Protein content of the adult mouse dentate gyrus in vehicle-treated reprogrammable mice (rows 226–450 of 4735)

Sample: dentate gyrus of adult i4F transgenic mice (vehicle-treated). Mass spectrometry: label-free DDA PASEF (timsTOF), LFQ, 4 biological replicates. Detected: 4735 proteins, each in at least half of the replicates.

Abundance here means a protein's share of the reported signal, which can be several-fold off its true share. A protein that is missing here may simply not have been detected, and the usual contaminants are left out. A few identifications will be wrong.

rank,gene,protein_name,amount (%),detected_in
226,Cdc42,Cell division control protein 42 homolog,0.085,4/4
227,Cct3,T-complex protein 1 subunit gamma,0.085,4/4
228,Csrp1,Cysteine and glycine-rich protein 1,0.085,4/4
229,Eef1a2,Elongation factor 1-alpha 2,0.085,4/4
230,Mapt,Microtubule-associated protein tau,0.084,4/4
231,Gstp1,Glutathione S-transferase P 1,0.084,4/4
232,Ndrg2,Protein NDRG2,0.084,4/4
233,Tubb3,Tubulin beta-3 chain,0.084,4/4
234,Cct5,T-complex protein 1 subunit epsilon,0.084,4/4
235,Pcsk1n,ProSAAS,0.084,4/4
236,Actc1/Actg2/Acta1/…,"Actin, alpha cardiac muscle 1",0.083,4/4
237,Ogdh,2-oxoglutarate dehydrogenase complex component E1,0.083,4/4
238,Prdx5,"Peroxiredoxin-5, mitochondrial",0.082,4/4
239,Bin1,Myc box-dependent-interacting protein 1,0.082,4/4
240,Synpr,Synaptoporin,0.081,4/4
241,Capza2,F-actin-capping protein subunit alpha-2,0.081,4/4
242,Rpsa,Small ribosomal subunit protein uS2,0.08,4/4
243,Atp2a2,Sarcoplasmic/endoplasmic reticulum calcium ATPase 2,0.079,4/4
244,Faf2,FAS-associated factor 2,0.079,4/4
245,Ywhab,14-3-3 protein beta/alpha,0.079,4/4
246,Ina,Alpha-internexin,0.078,4/4
247,Ndufs2,"NADH dehydrogenase [ubiquinone] iron-sulfur protein 2, mitochondrial",0.078,4/4
248,Ncdn,Neurochondrin,0.078,4/4
249,Septin8,Septin 8,0.078,4/4
250,Napb,Beta-soluble NSF attachment protein,0.078,4/4
251,Tcp1,T-complex protein 1 subunit alpha,0.077,4/4
252,Aak1,AP2-associated protein kinase 1,0.077,4/4
253,Anxa5,Annexin A5,0.076,4/4
254,Stum,Protein stum homolog,0.076,4/4
255,Nceh1,Neutral cholesterol ester hydrolase 1,0.076,4/4
256,Camkv,CaM kinase-like vesicle-associated protein,0.076,4/4
257,Prps1,Ribose-phosphate pyrophosphokinase 1,0.076,4/4
258,Ncam1,Neural cell adhesion molecule 1,0.076,4/4
259,Ddah1,"N(G),N(G)-dimethylarginine dimethylaminohydrolase 1",0.075,4/4
260,Washc2,WASH complex subunit 2,0.075,4/4
261,Dlg3,Disks large homolog 3,0.075,4/4
262,Pcbp2,Poly(rC)-binding protein 2,0.074,4/4
263,Rab11b/Rab11a,Ras-related protein Rab-11B,0.073,4/4
264,Stmn1,Stathmin,0.073,4/4
265,Dbi,Acyl-CoA-binding protein,0.073,4/4
266,Capzb,F-actin-capping protein subunit beta,0.073,4/4
267,Immt,MICOS complex subunit Mic60,0.073,4/4
268,Aldh6a1,"Methylmalonate-semialdehyde/malonate-semialdehyde dehydrogenase [acylating], mitochondrial",0.072,4/4
269,Map1a,Microtubule-associated protein 1A,0.072,4/4
270,Gnaz,Guanine nucleotide-binding protein G(z) subunit alpha,0.071,4/4
271,H1-4,Histone H1.4,0.07,4/4
272,Ndufs6,"NADH dehydrogenase [ubiquinone] iron-sulfur protein 6, mitochondrial",0.07,4/4
273,Epn1,Epsin-1,0.07,4/4
274,Icam5,Intercellular adhesion molecule 5,0.069,4/4
275,Pcmt1,Protein-L-isoaspartate(D-aspartate) O-methyltransferase,0.069,4/4
276,Cyfip2,Cytoplasmic FMR1-interacting protein 2,0.068,4/4
277,Lsamp,Limbic system-associated membrane protein,0.068,4/4
278,Ywhah,14-3-3 protein eta,0.068,4/4
279,Cfl2,Cofilin-2,0.067,4/4
280,Grm2,Metabotropic glutamate receptor 2,0.067,4/4
281,Cct2,T-complex protein 1 subunit beta,0.067,4/4
282,Map6,Microtubule-associated protein 6,0.067,4/4
283,Gdi2,Rab GDP dissociation inhibitor beta,0.067,4/4
284,Cadm3,Cell adhesion molecule 3,0.066,4/4
285,Cap2,Adenylyl cyclase-associated protein 2,0.066,4/4
286,Dpysl4,Dihydropyrimidinase-related protein 4,0.066,4/4
287,Pdha1,"Pyruvate dehydrogenase E1 component subunit alpha, somatic form, mitochondrial",0.066,4/4
288,Palm,Paralemmin-1,0.065,4/4
289,Ahcyl1,S-adenosylhomocysteine hydrolase-like protein 1,0.065,4/4
290,Necap1,Adaptin ear-binding coat-associated protein 1,0.065,4/4
291,Dync1h1,Cytoplasmic dynein 1 heavy chain 1,0.065,4/4
292,Letm1,Mitochondrial proton/calcium exchanger protein,0.064,4/4
293,Dlg2,Disks large homolog 2,0.064,4/4
294,Cct4,T-complex protein 1 subunit delta,0.064,4/4
295,Etfb,Electron transfer flavoprotein subunit beta,0.064,4/4
296,Mtco1,Cytochrome c oxidase subunit 1,0.064,4/4
297,H2ac20/Hist2h2aa1,Histone H2A type 2-C,0.064,4/4
298,Oxr1,Oxidation resistance protein 1,0.064,4/4
299,Arpc4,Actin-related protein 2/3 complex subunit 4,0.064,4/4
300,Slc4a4,Electrogenic sodium bicarbonate cotransporter 1,0.063,4/4
301,Napa,Alpha-soluble NSF attachment protein,0.063,4/4
302,Itpr2,"Inositol 1,4,5-trisphosphate-gated calcium channel ITPR2",0.063,4/4
303,Pfkl,"ATP-dependent 6-phosphofructokinase, liver type",0.063,4/4
304,Hnrnpa2b1,Heterogeneous nuclear ribonucleoproteins A2/B1,0.063,4/4
305,Hadha,"Trifunctional enzyme subunit alpha, mitochondrial",0.062,4/4
306,Ndufb10,NADH dehydrogenase [ubiquinone] 1 beta subcomplex subunit 10,0.062,4/4
307,Ndufb7,NADH dehydrogenase [ubiquinone] 1 beta subcomplex subunit 7,0.062,4/4
308,Rab3d,Ras-related protein Rab-3D,0.062,4/4
309,Arpc3,Actin-related protein 2/3 complex subunit 3,0.061,4/4
310,Hint1,Adenosine 5'-monophosphoramidase HINT1,0.06,4/4
311,Atp5po,"ATP synthase peripheral stalk subunit OSCP, mitochondrial",0.06,4/4
312,Cplx1,Complexin-1,0.06,4/4
313,Rpl7a,Large ribosomal subunit protein eL8,0.059,4/4
314,Stmn2,Stathmin-2,0.059,4/4
315,Snap25,Synaptosomal-associated protein 25,0.059,4/4
316,Cand1,Cullin-associated NEDD8-dissociated protein 1,0.059,4/4
317,Septin6,Septin-6,0.059,4/4
318,Add1,Alpha-adducin,0.058,4/4
319,Ndufc2,NADH dehydrogenase [ubiquinone] 1 subunit C2,0.058,4/4
320,Gnai2,Guanine nucleotide-binding protein G(i) subunit alpha-2,0.058,4/4
321,Kctd12,BTB/POZ domain-containing protein KCTD12,0.058,4/4
322,Baiap2,BAR/IMD domain-containing adapter protein 2,0.058,4/4
323,Flot1,Flotillin-1,0.058,4/4
324,Rps7,Small ribosomal subunit protein eS7,0.057,4/4
325,Sucla2,"Succinate--CoA ligase [ADP-forming] subunit beta, mitochondrial",0.057,4/4
326,Wipf3,WAS/WASL-interacting protein family member 3,0.057,4/4
327,Rpl11,Large ribosomal subunit protein uL5,0.057,4/4
328,Otub1,Ubiquitin thioesterase OTUB1,0.057,4/4
329,Fxyd7,FXYD domain-containing ion transport regulator 7,0.057,4/4
330,Hras,GTPase HRas,0.057,4/4
331,Arhgdia,Rho GDP-dissociation inhibitor 1,0.057,4/4
332,Snap47,Synaptosomal-associated protein 47,0.057,4/4
333,Rps12,Small ribosomal subunit protein eS12,0.057,4/4
334,Ndufa12,NADH dehydrogenase [ubiquinone] 1 alpha subcomplex subunit 12,0.056,4/4
335,Fbxo2,F-box only protein 2,0.056,4/4
336,Dbnl,Drebrin-like protein,0.056,4/4
337,Cracdl,Capping protein inhibiting regulator of actin like,0.056,4/4
338,Eef2,Elongation factor 2,0.056,4/4
339,Lgi1,Leucine-rich glioma-inactivated protein 1,0.056,4/4
340,Actr3b,Actin-related protein 3B,0.056,4/4
341,Scamp1,Secretory carrier-associated membrane protein 1,0.055,4/4
342,C1qb,Complement C1q subcomponent subunit B,0.055,4/4
343,Calr,Calreticulin,0.055,4/4
344,Mpp2,MAGUK p55 subfamily member 2,0.055,4/4
345,Gria1,Glutamate receptor 1,0.055,4/4
346,Slc12a5,Solute carrier family 12 member 5,0.055,4/4
347,1700010I14Rik,RIKEN cDNA 1700010I14 gene,0.055,4/4
348,Abat,"4-aminobutyrate aminotransferase, mitochondrial",0.054,4/4
349,Kras,GTPase KRas,0.054,4/4
350,Lingo1,Leucine-rich repeat and immunoglobulin-like domain-containing nogo receptor-interacting protein 1,0.054,4/4
351,C1qbp,"Complement component 1 Q subcomponent-binding protein, mitochondrial",0.054,4/4
352,Gulp1,PTB domain-containing engulfment adapter protein 1,0.054,3/4
353,Myl6,Myosin light polypeptide 6,0.054,4/4
354,Ahcyl2,Putative adenosylhomocysteinase 3,0.054,4/4
355,Idh3g,"Isocitrate dehydrogenase [NAD] subunit gamma 1, mitochondrial",0.053,4/4
356,Arhgap1,Rho GTPase activating protein 1,0.053,4/4
357,Akr1a1,Aldo-keto reductase family 1 member A1,0.053,4/4
358,Plcb1,"1-phosphatidylinositol 4,5-bisphosphate phosphodiesterase beta-1",0.053,4/4
359,Pgrmc1,Membrane-associated progesterone receptor component 1,0.053,4/4
360,Rogdi,Protein rogdi homolog,0.053,4/4
361,Napg,Gamma-soluble NSF attachment protein,0.053,4/4
362,Cacna2d1,Voltage-dependent calcium channel subunit alpha-2/delta-1,0.053,4/4
363,Sfxn1,Sideroflexin-1,0.052,4/4
364,Rpl4,Large ribosomal subunit protein uL4,0.052,4/4
365,Tagln3,Transgelin-3,0.052,4/4
366,Gprin1,G protein-regulated inducer of neurite outgrowth 1,0.052,4/4
367,Cspg5,Chondroitin sulfate proteoglycan 5,0.052,4/4
368,Pfkm,"ATP-dependent 6-phosphofructokinase, muscle type",0.051,4/4
369,Adam23,Disintegrin and metalloproteinase domain-containing protein 23,0.051,4/4
370,Pcbp1,Poly(rC)-binding protein 1,0.051,4/4
371,Rab3b,Ras-related protein Rab-3B,0.051,4/4
372,Gfap,Glial fibrillary acidic protein,0.051,4/4
373,Ptma,Prothymosin alpha,0.051,4/4
374,Opcml,Opioid binding protein/cell adhesion molecule-like,0.051,4/4
375,Uqcrb,Cytochrome b-c1 complex subunit 7,0.05,4/4
376,Sh3glb2,Endophilin-B2,0.05,4/4
377,Kpnb1,Importin subunit beta-1,0.05,4/4
378,Rgs7,Regulator of G-protein signaling 7,0.05,4/4
379,Snca,Alpha-synuclein,0.05,4/4
380,Dpysl3,Dihydropyrimidinase-related protein 3,0.05,4/4
381,Tomm70,Mitochondrial import receptor subunit TOM70,0.05,4/4
382,Kbtbd11,Kelch repeat and BTB domain-containing protein 11,0.049,4/4
383,Vdac3,Non-selective voltage-gated ion channel VDAC3,0.049,4/4
384,Ndufb9,NADH dehydrogenase [ubiquinone] 1 beta subcomplex subunit 9,0.049,4/4
385,Ogdhl,"2-oxoglutarate dehydrogenase-like, mitochondrial",0.049,4/4
386,Etfa,"Electron transfer flavoprotein subunit alpha, mitochondrial",0.049,4/4
387,Tubb2b,Tubulin beta-2B chain,0.049,4/4
388,Acsbg1,Long-chain-fatty-acid--CoA ligase ACSBG1,0.048,4/4
389,Srgap3,SLIT-ROBO Rho GTPase-activating protein 3,0.048,4/4
390,Stx7,Syntaxin-7,0.048,4/4
391,Ecpas,Proteasome adapter and scaffold protein ECM29,0.048,4/4
392,Rpn1,Dolichyl-diphosphooligosaccharide--protein glycosyltransferase subunit 1,0.048,4/4
393,Prdx2,Peroxiredoxin-2,0.048,4/4
394,Rps8,Small ribosomal subunit protein eS8,0.048,4/4
395,Map2k1,Dual specificity mitogen-activated protein kinase kinase 1,0.048,4/4
396,Gna11,Guanine nucleotide-binding protein subunit alpha-11,0.047,4/4
397,C1qtnf4,Complement C1q tumor necrosis factor-related protein 4,0.047,3/4
398,Wasf1,Actin-binding protein WASF1,0.047,4/4
399,Prkca,Protein kinase C alpha type,0.047,4/4
400,Ywhae,14-3-3 protein epsilon,0.047,4/4
401,Atp2b3,Calcium-transporting ATPase,0.047,4/4
402,Eef1b,Elongation factor 1-beta,0.047,4/4
403,Slc8a2,Sodium/calcium exchanger 2,0.047,4/4
404,Abi1,Abl interactor 1,0.047,4/4
405,Sirt2,NAD-dependent protein deacetylase sirtuin-2,0.047,4/4
406,Atp5f1d,"ATP synthase F(1) complex subunit delta, mitochondrial",0.047,4/4
407,Hspa12a,Heat shock 70 kDa protein 12A,0.047,4/4
408,Cops8,COP9 signalosome complex subunit 8,0.047,4/4
409,Dctn2,Dynactin subunit 2,0.046,4/4
410,Negr1,Neuronal growth regulator 1,0.046,4/4
411,Nipsnap1,Protein NipSnap homolog 1,0.046,4/4
412,Nebl,LIM zinc-binding domain-containing Nebulette,0.046,4/4
413,Prkacb,cAMP-dependent protein kinase catalytic subunit beta,0.046,4/4
414,Ran,GTP-binding nuclear protein Ran,0.045,4/4
415,Ppid,Peptidyl-prolyl cis-trans isomerase D,0.045,4/4
416,Pdhx,"Pyruvate dehydrogenase protein X component, mitochondrial",0.045,4/4
417,Mdh1,"Malate dehydrogenase, cytoplasmic",0.045,4/4
418,Tufm,"Elongation factor Tu, mitochondrial",0.045,4/4
419,Phgdh,D-3-phosphoglycerate dehydrogenase,0.045,4/4
420,Cct6a,T-complex protein 1 subunit zeta,0.045,4/4
421,Cdh2,Cadherin-2,0.045,4/4
422,Cpne4,Copine-4,0.045,4/4
423,Ptprn,Receptor-type tyrosine-protein phosphatase-like N,0.044,4/4
424,Mog,Myelin-oligodendrocyte glycoprotein,0.044,4/4
425,Rps5,Small ribosomal subunit protein uS7,0.044,4/4
426,Sgip1,SH3-containing GRB2-like protein 3-interacting protein 1,0.044,4/4
427,Cltb,Clathrin light chain B,0.044,4/4
428,Pdxp,Chronophin,0.044,4/4
429,Afg2a/Katnal2,ATPase family gene 2 protein homolog A,0.044,4/4
430,Tpm1,"Tropomyosin 1, alpha",0.044,4/4
431,Picalm,Phosphatidylinositol-binding clathrin assembly protein,0.043,4/4
432,Bcan,Brevican core protein,0.043,4/4
433,Mapre3,Microtubule-associated protein RP/EB family member 3,0.043,4/4
434,Ttyh1,Protein tweety homolog 1,0.043,4/4
435,Rpl21,Large ribosomal subunit protein eL21,0.043,4/4
436,Mapk3,Mitogen-activated protein kinase 3,0.042,4/4
437,Ppp1r7,Protein phosphatase 1 regulatory subunit 7,0.042,4/4
438,Synj1,Synaptojanin-1,0.042,4/4
439,Apoo,MICOS complex subunit Mic26,0.042,4/4
440,Ehd1,EH domain-containing protein 1,0.042,4/4
441,Hspa4l,Heat shock 70 kDa protein 4L,0.042,4/4
442,Plppr4,Phospholipid phosphatase-related protein type 4,0.042,4/4
443,Prpsap2,Phosphoribosyl pyrophosphate synthase-associated protein 2,0.042,4/4
444,Vars1,Valine--tRNA ligase,0.042,4/4
445,Ppp3cb,Serine/threonine-protein phosphatase 2B catalytic subunit beta isoform,0.042,4/4
446,Polr3a,DNA-directed RNA polymerase,0.042,4/4
447,Epb41l1,Band 4.1-like protein 1,0.041,4/4
448,Abi2,Abl interactor 2,0.041,4/4
449,Bphl,Serine hydrolase BPHL,0.041,4/4
450,Calb2,Calretinin,0.041,4/4